Title: thrS, Threonine--tRNA ligase in Proteus mirabilis

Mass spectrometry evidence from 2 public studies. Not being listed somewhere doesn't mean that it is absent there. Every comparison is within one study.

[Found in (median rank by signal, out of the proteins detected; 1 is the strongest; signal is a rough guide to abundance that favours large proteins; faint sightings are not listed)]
cultured cells; #100 of 1700 (1 study)
biofilm (Proteus mirabilis with Escherichia coli); #450 of 5300 (1 study)
biofilm (Proteus mirabilis with Escherichia coli with Enterococcus faecalis); #470 of 5700 (1 study)
biofilm (Proteus mirabilis with Enterococcus faecalis); #490 of 5000 (1 study)